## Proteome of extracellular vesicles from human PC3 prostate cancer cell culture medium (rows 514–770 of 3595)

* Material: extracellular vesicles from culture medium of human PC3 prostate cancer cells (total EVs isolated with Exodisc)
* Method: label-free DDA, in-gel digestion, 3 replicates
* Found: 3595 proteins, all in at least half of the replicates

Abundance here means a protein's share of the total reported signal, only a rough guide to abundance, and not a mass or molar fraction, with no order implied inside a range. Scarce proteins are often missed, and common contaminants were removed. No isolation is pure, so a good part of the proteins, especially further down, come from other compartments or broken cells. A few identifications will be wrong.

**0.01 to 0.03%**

| gene name | protein id | protein | usual location |
| --- | --- | --- | --- |
| ABCC4 | O15439 | ATP-binding cassette sub-family C member 4 | basolateral cell membrane and apical cell membrane |
| ABCE1 | P61221 | ATP-binding cassette sub-family E member 1 | cytoplasm and mitochondrion |
| ACO1 | P21399 | Cytoplasmic aconitate hydratase | cytoplasm and cytosol |
| ACOT7 | O00154 | Cytosolic acyl coenzyme A thioester hydrolase | cytoplasm and cytosol |
| ACSL1 | P33121 | Long-chain-fatty-acid--CoA ligase 1 | mitochondrion and peroxisome |
| ACTR3 | P61158 | Actin-related protein 3 | cytoplasm and cytoskeleton |
| ADAM10 | O14672 | Disintegrin and metalloproteinase domain-containing protein 10 | cell membrane and Golgi |
| ADK | P55263 | Adenosine kinase | nucleus and cytoplasm |
| AFG3L2 | Q9Y4W6 | Mitochondrial inner membrane m-AAA protease component AFG3L2 | mitochondrion |
| AIFM1 | O95831 | Apoptosis-inducing factor 1, mitochondrial | mitochondrion and cytoplasm |
| AKR1A1 | P14550 | Aldo-keto reductase family 1 member A1 | cytoplasm and cytosol |
| ALDH18A1 | P54886 | Delta-1-pyrroline-5-carboxylate synthase | mitochondrion |
| ALPP | P05187 | Alkaline phosphatase, placental type | cell membrane |
| ANXA3 | P12429 | Annexin A3 |  |
| AP2A1 | O95782 | AP-2 complex subunit alpha-1 | cell membrane and membrane |
| APMAP | Q9HDC9 | Adipocyte plasma membrane-associated protein | membrane |
| ARPC5 | O15511 | Actin-related protein 2/3 complex subunit 5 | cytoplasm and cytoskeleton |
| ASNS | P08243 | Asparagine synthetase [glutamine-hydrolyzing] |  |
| ASPH | Q12797 | Aspartyl/asparaginyl beta-hydroxylase | endoplasmic reticulum and sarcoplasmic reticulum membrane |
| BLMH | Q13867 | Bleomycin hydrolase | cytoplasm and cytoplasmic granule |
| BLVRA | P53004 | Biliverdin reductase A | cytoplasm and cytosol |
| BLVRB | P30043 | Flavin reductase (NADPH) | cytoplasm |
| BZW1 | Q7L1Q6 | eIF5-mimic protein 2 |  |
| CACYBP | Q9HB71 | Calcyclin-binding protein | nucleus and cytoplasm |
| CAPN1 | P07384 | Calpain-1 catalytic subunit | cytoplasm and cell membrane |
| CAPZA1 | P52907 | F-actin-capping protein subunit alpha-1 | cytoplasm and cytoskeleton |
| CAPZB | P47756 | F-actin-capping protein subunit beta | cytoplasm and cytoskeleton |
| CD9 | P21926 | CD9 antigen | cell membrane and membrane |
| CDC42 | P60953 | Cell division control protein 42 homolog | cell membrane and cytoplasm |
| CGN | Q9P2M7 | Cingulin | cell junction and tight junction |
| CHDH | Q8NE62 | Choline dehydrogenase, mitochondrial | mitochondrion |
| CHID1 | Q9BWS9 | Chitinase domain-containing protein 1 | secreted and lysosome |
| CKAP5 | Q14008 | Cytoskeleton-associated protein 5 | cytoplasm and cytoskeleton |
| CKB | P12277 | Creatine kinase B-type | cytoplasm and cytosol |
| CLGN | O14967 | Calmegin | endoplasmic reticulum |
| CLIC4 | Q9Y696 | Chloride intracellular channel protein 4 | cytoplasm and cytoskeleton |
| CLUH | O75153 | Clustered mitochondria protein homolog | cytoplasm and cytoplasmic granule |
| CMBL | Q96DG6 | Carboxymethylenebutenolidase homolog | cytoplasm and cytosol |
| CNOT1 | A5YKK6 | CCR4-NOT transcription complex subunit 1 | cytoplasm and p-body |
| COL18A1 | P39060 | Collagen alpha-1(XVIII) chain | secreted and extracellular space |
| COPG1 | Q9Y678 | Coatomer subunit gamma-1 | cytoplasm and Golgi |
| COTL1 | Q14019 | Coactosin-like protein | cytoplasm and cytoskeleton |
| CSDE1 | O75534 | Cold shock domain-containing protein E1 | cytoplasm and stress granule |
| CSTB | P04080 | Cystatin-B | cytoplasm and nucleus |
| CSTF1 | Q05048 | Cleavage stimulation factor subunit 1 | nucleus |
| CTNND1 | O60716 | Catenin delta-1 | cell junction and adherens junction |
| CUL2 | Q13617 | Cullin-2 | nucleus |
| CUL5 | Q93034 | Cullin-5 | nucleus |
| CWF19L1 | Q69YN2 | CWF19-like protein 1 |  |
| CYB5R3 | P00387 | NADH-cytochrome b5 reductase 3 | endoplasmic reticulum and mitochondrion |
| DDX1 | Q92499 | ATP-dependent RNA helicase DDX1 | nucleus and cytoplasm |
| DDX3X | O00571 | ATP-dependent RNA helicase DDX3X | cell membrane and nucleus |
| DHX15 | O43143 | ATP-dependent RNA helicase DHX15 | nucleus and nucleolus |
| DNMT1 | P26358 | DNA (cytosine-5)-methyltransferase 1 | nucleus |
| DPYSL2 | Q16555 | Dihydropyrimidinase-related protein 2 | cytoplasm and cytosol |
| ECHS1 | P30084 | Enoyl-CoA hydratase, mitochondrial | mitochondrion |
| EFTUD2 | Q15029 | 116 kDa U5 small nuclear ribonucleoprotein component | nucleus |
| EHD4 | Q9H223 | EH domain-containing protein 4 | early endosome membrane and recycling endosome membrane |
| EIF2S2 | P20042 | Eukaryotic translation initiation factor 2 subunit 2 | cytoplasm and cytosol |
| EIF3A | Q14152 | Eukaryotic translation initiation factor 3 subunit A | cytoplasm |
| EIF3B | P55884 | Eukaryotic translation initiation factor 3 subunit B | cytoplasm and stress granule |
| EIF3C | Q99613 | Eukaryotic translation initiation factor 3 subunit C | cytoplasm |
| EIF3E | P60228 | Eukaryotic translation initiation factor 3 subunit E | cytoplasm and nucleus |
| EIF4A3 | P38919 | Eukaryotic initiation factor 4A-III | nucleus and cytoplasm |
| EIF4G1 | Q04637 | Eukaryotic translation initiation factor 4 gamma 1 | cytoplasm and nucleus |
| EIF5B | O60841 | Eukaryotic translation initiation factor 5B | cytoplasm |
| EIF6 | P56537 | Eukaryotic translation initiation factor 6 | cytoplasm and nucleus |
| EPHX1 | P07099 | Epoxide hydrolase 1 | microsome membrane and endoplasmic reticulum |
| ERGIC1 | Q969X5 | Endoplasmic reticulum-Golgi intermediate compartment protein 1 | endoplasmic reticulum and Golgi |
| ESD | P10768 | S-formylglutathione hydrolase | cytoplasm and cytoplasmic vesicle |
| ETFA | P13804 | Electron transfer flavoprotein subunit alpha, mitochondrial | mitochondrion |
| EXOSC10 | Q01780 | Exosome complex component 10 | cytoplasm and nucleus |
| FAT1 | Q14517 | Protocadherin Fat 1 | cell membrane and nucleus |
| FERMT2 | Q96AC1 | Fermitin family homolog 2 | cytoplasm and cell cortex |
| FH | P07954 | Fumarate hydratase, mitochondrial | mitochondrion and cytoplasm |
| FOLH1 | Q04609 | Glutamate carboxypeptidase 2 | cell membrane and cytoplasm |
| GAA | P10253 | Lysosomal alpha-glucosidase | lysosome |
| GBE1 | Q04446 | 1,4-alpha-glucan-branching enzyme |  |
| GCA | P28676 | Grancalcin | cytoplasm and cytoplasmic granule membrane |
| GET3 | O43681 | ATPase GET3 | cytoplasm and endoplasmic reticulum |
| GMPS | P49915 | GMP synthase [glutamine-hydrolyzing] | cytoplasm and cytosol |
| GNB1 | P62873 | Guanine nucleotide-binding protein G(I)/G(S)/G(T) subunit beta-1 |  |
| GNL3 | Q9BVP2 | Guanine nucleotide-binding protein-like 3 | nucleus and nucleolus |
| GNPDA1 | P46926 | Glucosamine-6-phosphate deaminase 1 | cytoplasm |
| GOLGA4 | Q13439 | Golgin subfamily A member 4 | cytoplasm and Golgi |
| GPHN | Q9NQX3 | Gephyrin | postsynaptic cell membrane and cell membrane |
| GRB2 | P62993 | Growth factor receptor-bound protein 2 | nucleus and cytoplasm |
| HDLBP | Q00341 | Vigilin | cytoplasm and nucleus |
| HK2 | P52789 | Hexokinase-2 | mitochondrion and cytoplasm |
| HNRNPAB | Q99729 | Heterogeneous nuclear ribonucleoprotein A/B | nucleus and cytoplasm |
| HNRNPUL2 | Q1KMD3 | Heterogeneous nuclear ribonucleoprotein U-like protein 2 | nucleus |
| HS1BP3 | Q53T59 | HCLS1-binding protein 3 |  |
| HSD17B10 | Q99714 | 3-hydroxyacyl-CoA dehydrogenase type-2 | mitochondrion |
| HSD17B12 | Q53GQ0 | Very-long-chain 3-oxoacyl-CoA reductase | endoplasmic reticulum |
| HSD17B4 | P51659 | Peroxisomal multifunctional enzyme type 2 | peroxisome |
| IDH2 | P48735 | Isocitrate dehydrogenase [NADP], mitochondrial | mitochondrion |
| IMMT | Q16891 | MICOS complex subunit MIC60 | mitochondrion |
| KRT19 | P08727 | Keratin, type I cytoskeletal 19 |  |
| LIN7A | O14910 | Protein lin-7 homolog A | cell membrane and basolateral cell membrane |
| LMAN2L | Q9H0V9 | VIP36-like protein | endoplasmic reticulum and Golgi |
| LMNB1 | P20700 | Lamin-B1 | nucleus |
| LYZ | P61626 | Lysozyme C | secreted |
| MACROH2A1 | O75367 | Core histone macro-H2A.1 | nucleus and chromosome |
| MAGED2 | Q9UNF1 | Melanoma-associated antigen D2 |  |
| MAGOHB | Q96A72 | Protein mago nashi homolog 2 | nucleus |
| MAN2A1 | Q16706 | Alpha-mannosidase 2 | Golgi |
| MAP2K1 | Q02750 | Dual specificity mitogen-activated protein kinase kinase 1 | cytoplasm and cytoskeleton |
| MARS1 | P56192 | Methionine--tRNA ligase, cytoplasmic | cytoplasm and cytosol |
| MCM5 | P33992 | DNA replication licensing factor MCM5 | nucleus and chromosome |
| MET | P08581 | Hepatocyte growth factor receptor | membrane and secreted |
| MFGE8 | Q08431 | Lactadherin | membrane and secreted |
| MLEC | Q14165 | Malectin | endoplasmic reticulum |
| MMS19 | Q96T76 | MMS19 nucleotide excision repair protein homolog | nucleus and cytoplasm |
| MON2 | Q7Z3U7 | Protein MON2 homolog | early endosome membrane |
| MRPS31 | Q92665 | Small ribosomal subunit protein mS31 | mitochondrion |
| MTOR | P42345 | Serine/threonine-protein kinase mTOR | lysosome and endoplasmic reticulum |
| MYDGF | Q969H8 | Myeloid-derived growth factor | secreted and endoplasmic reticulum |
| MYO1C | O00159 | Unconventional myosin-Ic | cytoplasm and nucleus |
| NAA50 | Q9GZZ1 | N-alpha-acetyltransferase 50 | cytoplasm and nucleus |
| NACA | E9PAV3 | Nascent polypeptide-associated complex subunit alpha, muscle-specific form | cytoplasm and nucleus |
| NAMPT | P43490 | Nicotinamide phosphoribosyltransferase | nucleus and cytoplasm |
| NARS1 | O43776 | Asparagine--tRNA ligase, cytoplasmic | cytoplasm |
| NDRG3 | Q9UGV2 | Protein NDRG3 |  |
| NIPBL | Q6KC79 | Nipped-B-like protein | nucleus and chromosome |
| NNT | Q13423 | NAD(P) transhydrogenase, mitochondrial | mitochondrion |
| NONO | Q15233 | Non-POU domain-containing octamer-binding protein | nucleus and nucleolus |
| NQO1 | P15559 | NAD(P)H dehydrogenase [quinone] 1 | cytoplasm and cytosol |
| NSF | P46459 | Vesicle-fusing ATPase | cytoplasm |
| NSUN2 | Q08J23 | RNA cytosine C(5)-methyltransferase NSUN2 | nucleus and nucleolus |
| NUDC | Q9Y266 | Nuclear migration protein nudC | cytoplasm and cytoskeleton |
| NUDT19 | A8MXV4 | Acyl-coenzyme A diphosphatase NUDT19 | peroxisome |
| NUMA1 | Q14980 | Nuclear mitotic apparatus protein 1 | nucleus and nucleoplasm |
| OGT | O15294 | UDP-N-acetylglucosamine--peptide N-acetylglucosaminyltransferase 110 kDa subunit | nucleus and cytoplasm |
| OSBP | P22059 | Oxysterol-binding protein 1 | cytoplasm and cytosol |
| OTUB1 | Q96FW1 | Ubiquitin thioesterase OTUB1 | cytoplasm |
| PAIP1 | Q9H074 | Polyadenylate-binding protein-interacting protein 1 | cytoplasm |
| PARK7 | Q99497 | Parkinson disease protein 7 | cell membrane and cytoplasm |
| PCBP2 | Q15366 | Poly(rC)-binding protein 2 | nucleus and cytoplasm |
| PCMT1 | P22061 | Protein-L-isoaspartate(D-aspartate) O-methyltransferase | cytoplasm and cytosol |
| PCYOX1 | Q9UHG3 | Prenylcysteine oxidase 1 | lysosome |
| PDCD11 | Q14690 | Protein RRP5 homolog | nucleus and nucleolus |
| PDCD6 | O75340 | Programmed cell death protein 6 | endoplasmic reticulum and cytoplasmic vesicle |
| PDXK | O00764 | Pyridoxal kinase | cytoplasm and cytosol |
| PEBP1 | P30086 | Phosphatidylethanolamine-binding protein 1 | cytoplasm |
| PFKL | P17858 | ATP-dependent 6-phosphofructokinase, liver type | cytoplasm |
| PFKM | P08237 | ATP-dependent 6-phosphofructokinase, muscle type | cytoplasm |
| PFKP | Q01813 | ATP-dependent 6-phosphofructokinase, platelet type | cytoplasm |
| PGAM5 | Q96HS1 | Serine/threonine-protein phosphatase PGAM5, mitochondrial | mitochondrion |
| PGM2 | Q96G03 | Phosphopentomutase | cytoplasm and cytosol |
| PHKB | Q93100 | Phosphorylase b kinase regulatory subunit beta | cell membrane |
| PITPNB | P48739 | Phosphatidylinositol transfer protein beta isoform | Golgi and endoplasmic reticulum |
| PLSCR3 | Q9NRY6 | Phospholipid scramblase 3 | mitochondrion and nucleus |
| PNPT1 | Q8TCS8 | Polyribonucleotide nucleotidyltransferase 1, mitochondrial | cytoplasm and mitochondrion |
| POLR3B | Q9NW08 | DNA-directed RNA polymerase III subunit RPC2 | nucleus and cytoplasm |
| POTEI | P0CG38 | POTE ankyrin domain family member I |  |
| PPP1R7 | Q15435 | Protein phosphatase 1 regulatory subunit 7 | nucleus |
| PPP2CA | P67775 | Serine/threonine-protein phosphatase 2A catalytic subunit alpha isoform | cytoplasm and nucleus |
| PPP4C | P60510 | Serine/threonine-protein phosphatase 4 catalytic subunit | cytoplasm and nucleus |
| PPP4R1 | Q8TF05 | Serine/threonine-protein phosphatase 4 regulatory subunit 1 |  |
| PRDX3 | P30048 | Thioredoxin-dependent peroxide reductase, mitochondrial | mitochondrion and cytoplasm |
| PRKAR2A | P13861 | cAMP-dependent protein kinase type II-alpha regulatory subunit | cytoplasm and cell membrane |
| PRPF19 | Q9UMS4 | Pre-mRNA-processing factor 19 | nucleus and nucleoplasm |
| PRPS1 | P60891 | Ribose-phosphate pyrophosphokinase 1 |  |
| PSMB3 | P49720 | Proteasome subunit beta type-3 | cytoplasm and nucleus |
| PSMC1 | P62191 | 26S proteasome regulatory subunit 4 | cytoplasm and nucleus |
| PSMC4 | P43686 | 26S proteasome regulatory subunit 6B | cytoplasm and nucleus |
| PSMC5 | P62195 | 26S proteasome regulatory subunit 8 | cytoplasm and nucleus |
| PSMD1 | Q99460 | 26S proteasome non-ATPase regulatory subunit 1 |  |
| PSMD6 | Q15008 | 26S proteasome non-ATPase regulatory subunit 6 |  |
| PSMD7 | P51665 | 26S proteasome non-ATPase regulatory subunit 7 |  |
| PSMD8 | P48556 | 26S proteasome non-ATPase regulatory subunit 8 |  |
| PTGR1 | Q14914 | Prostaglandin reductase 1 | cytoplasm |
| QSOX1 | O00391 | Sulfhydryl oxidase 1 | Golgi and secreted |
| RAB3D | O95716 | Ras-related protein Rab-3D | cell membrane |
| RAE1 | P78406 | mRNA export factor RAE1 | cytoplasm and nucleus |
| RANBP2 | P49792 | E3 SUMO-protein ligase RanBP2 | nucleus and nuclear pore complex |
| RAP2B | P61225 | Ras-related protein Rap-2b | recycling endosome membrane |
| RBM12 | Q9NTZ6 | RNA-binding protein 12 | nucleus |
| RDH11 | Q8TC12 | Retinol dehydrogenase 11 | endoplasmic reticulum |
| RNPEP | Q9H4A4 | Aminopeptidase B | secreted |
| RPA1 | P27694 | Replication protein A 70 kDa DNA-binding subunit | nucleus and pml body |
| RPL12 | P30050 | Large ribosomal subunit protein uL11 | cytoplasm |
| RPL13A | P40429 | Large ribosomal subunit protein uL13 | cytoplasm |
| RPL15 | P61313 | Large ribosomal subunit protein eL15 | cytoplasm |
| RPL18A | Q02543 | Large ribosomal subunit protein eL20 | cytoplasm |
| RPL19 | P84098 | Large ribosomal subunit protein eL19 | cytoplasm |
| RPL27 | P61353 | Large ribosomal subunit protein eL27 | cytoplasm and cytosol |
| RPL35 | P42766 | Large ribosomal subunit protein uL29 | cytoplasm |
| RPL35A | P18077 | Large ribosomal subunit protein eL33 | cytoplasm |
| RPL4 | P36578 | Large ribosomal subunit protein uL4 | cytoplasm |
| RPL9 | P32969 | Large ribosomal subunit protein uL6 | cytoplasm |
| RPS16 | P62249 | Small ribosomal subunit protein uS9 | cytoplasm and nucleus |
| RPS20 | P60866 | Small ribosomal subunit protein uS10 | cytoplasm |
| RPS25 | P62851 | Small ribosomal subunit protein eS25 | cytoplasm |
| RPS7 | P62081 | Small ribosomal subunit protein eS7 | cytoplasm and cytoskeleton |
| RPS8 | P62241 | Small ribosomal subunit protein eS8 | cytoplasm and membrane |
| RRAS | P10301 | Ras-related protein R-Ras | cell membrane |
| RRP12 | Q5JTH9 | RRP12-like protein | nucleus and nucleolus |
| RSL1D1 | O76021 | Ribosomal L1 domain-containing protein 1 | nucleus and nucleolus |
| RTN3 | O95197 | Reticulon-3 | endoplasmic reticulum and Golgi |
| S100A8 | P05109 | Protein S100-A8 | secreted and cytoplasm |
| S100A9 | P06702 | Protein S100-A9 | secreted and cytoplasm |
| SAA4 | P35542 | Serum amyloid A-4 protein | secreted |
| SARS1 | P49591 | Serine--tRNA ligase, cytoplasmic | cytoplasm and nucleus |
| SCAMP3 | O14828 | Secretory carrier-associated membrane protein 3 | membrane |
| SDC4 | P31431 | Syndecan-4 | membrane and secreted |
| SEPTIN11 | Q9NVA2 | Septin-11 | cytoplasm and cytoskeleton |
| SEPTIN2 | Q15019 | Septin-2 | cytoplasm and cytoskeleton |
| SEPTIN7 | Q16181 | Septin-7 | cytoplasm and chromosome |
| SEPTIN9 | Q9UHD8 | Septin-9 | cytoplasm and cytoskeleton |
| SERPINA12 | Q8IW75 | Serpin A12 | secreted |
| SFN | P31947 | 14-3-3 protein sigma | cytoplasm and nucleus |
| SKIC3 | Q6PGP7 | Superkiller complex protein 3 | cytoplasm and nucleus |
| SKP1 | P63208 | S-phase kinase-associated protein 1 |  |
| SLC25A6 | P12236 | ADP/ATP translocase 3 | mitochondrion and membrane |
| SLC44A1 | Q8WWI5 | Choline transporter-like protein 1 | cell membrane and mitochondrion |
| SMARCA5 | O60264 | SWI/SNF-related matrix-associated actin-dependent regulator of chromatin subfamily A member 5 | nucleus and chromosome |
| SMC2 | O95347 | Structural maintenance of chromosomes protein 2 | nucleus and cytoplasm |
| SMCHD1 | A6NHR9 | Structural maintenance of chromosomes flexible hinge domain-containing protein 1 | chromosome |
| SNRNP70 | P08621 | U1 small nuclear ribonucleoprotein 70 kDa | nucleus and nucleoplasm |
| SPON2 | Q9BUD6 | Spondin-2 | secreted and extracellular space |
| SPTBN2 | O15020 | Spectrin beta chain, non-erythrocytic 2 | cytoplasm and cytoskeleton |
| SQOR | Q9Y6N5 | Sulfide:quinone oxidoreductase, mitochondrial | mitochondrion |
| SRP72 | O76094 | Signal recognition particle subunit SRP72 | cytoplasm and endoplasmic reticulum |
| SRSF10 | O75494 | Serine/arginine-rich splicing factor 10 | nucleus and cytoplasm |
| SSB | P05455 | Lupus La protein | nucleus |
| SYMPK | Q92797 | Symplekin | cytoplasm and cytoskeleton |
| TBC1D15 | Q8TC07 | TBC1 domain family member 15 | cytoplasm |
| TICAM2 | Q86XR7 | TIR domain-containing adapter molecule 2 | cytoplasm and Golgi |
| TLE3 | Q04726 | Transducin-like enhancer protein 3 | nucleus |
| TM9SF4 | Q92544 | Transmembrane 9 superfamily member 4 | membrane and Golgi |
| TMEM109 | Q9BVC6 | Voltage-gated monoatomic cation channel TMEM109 | nucleus and endoplasmic reticulum |
| TMEM43 | Q9BTV4 | Transmembrane protein 43 | endoplasmic reticulum and nucleus |
| TOP2B | Q02880 | DNA topoisomerase 2-beta | nucleus and nucleolus |
| TPM3 | P06753 | Tropomyosin alpha-3 chain | cytoplasm and cytoskeleton |
| TRAP1 | Q12931 | Heat shock protein 75 kDa, mitochondrial | mitochondrion |
| TUBB4B | P68371 | Tubulin beta-4B chain | cytoplasm and cytoskeleton |
| U2AF1 | Q01081 | Splicing factor U2AF 35 kDa subunit | nucleus |
| UAP1 | Q16222 | UDP-N-acetylhexosamine pyrophosphorylase | cytoplasm and cytosol |
| UBA6 | A0AVT1 | Ubiquitin-like modifier-activating enzyme 6 |  |
| UBE2M | P61081 | NEDD8-conjugating enzyme Ubc12 |  |
| UBE2V1 | Q13404 | Ubiquitin-conjugating enzyme E2 variant 1 | nucleus |
| UBR4 | Q5T4S7 | E3 ubiquitin-protein ligase UBR4 | cytoplasm and cytoskeleton |
| UGDH | O60701 | UDP-glucose 6-dehydrogenase |  |
| UGP2 | Q16851 | UTP--glucose-1-phosphate uridylyltransferase | cytoplasm |
| UQCRC2 | P22695 | Cytochrome b-c1 complex subunit 2, mitochondrial | mitochondrion |
| USP47 | Q96K76 | Ubiquitin carboxyl-terminal hydrolase 47 | cytoplasm |
| USP5 | P45974 | Ubiquitin carboxyl-terminal hydrolase 5 | cytoplasm and stress granule |
| UTRN | P46939 | Utrophin | postsynaptic cell membrane and cytoplasm |
| VARS1 | P26640 | Valine--tRNA ligase |  |
| VAV2 | P52735 | Guanine nucleotide exchange factor VAV2 |  |
| VLDLR | P98155 | Very low-density lipoprotein receptor | cell membrane and membrane |
| VPS35 | Q96QK1 | Vacuolar protein sorting-associated protein 35 | cytoplasm and membrane |
| XPOT | O43592 | Exportin-T | nucleus and cytoplasm |
| XRN2 | Q9H0D6 | 5'-3' exoribonuclease 2 | nucleus and nucleolus |
| YARS1 | P54577 | Tyrosine--tRNA ligase, cytoplasmic | cytoplasm and nucleus |
| YBX1 | P67809 | Y-box-binding protein 1 | cytoplasm and nucleus |